LOC100809416 – Ketoreductase domain-containing protein, Glycine max

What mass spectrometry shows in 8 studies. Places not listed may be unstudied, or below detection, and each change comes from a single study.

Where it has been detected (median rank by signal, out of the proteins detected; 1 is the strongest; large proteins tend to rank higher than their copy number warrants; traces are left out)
leaf (Glycine max with Tetranychus urticae): #37 of 840 (1 study)
radicle: #660 of 3100 (1 study)
root: #1200 of 5500 (1 study)
alternative protein food: #1500 of 4300 (1 study)
leaf: #1100 of 1800 (4 studies, 75 to 1100)
seed: #2000 of 3500 (1 study)

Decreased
roots including hypocotyl of 4-day-old soybean seedlings, cultivar Enrei; flooding (2 days) vs non-flooded, in wild type: 1.6x (n=3)